Fer (Tyrosine-protein kinase Fer), Rattus norvegicus

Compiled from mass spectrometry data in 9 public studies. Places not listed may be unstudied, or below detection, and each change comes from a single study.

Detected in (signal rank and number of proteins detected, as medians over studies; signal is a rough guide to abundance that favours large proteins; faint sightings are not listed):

lateral septum — rank 1100 of 3800 (1 study)
spinal cord — rank 3100 of 6200 (3 studies, 2700 to 3200)
neurointermediate lobe of pituitary — rank 3500 of 7000 (1 study)
hippocampus — rank 4000 of 8500 (2 studies, 3500 to 4600)
frontal cortex — rank 3900 of 6700 (1 study)
INS-1E cells — rank 6200 of 10000 (1 study)

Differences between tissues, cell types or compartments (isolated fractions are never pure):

cytoplasm vs total lysate, in Rattus norvegicus INS-1E cells: 1.6-fold higher (n=3)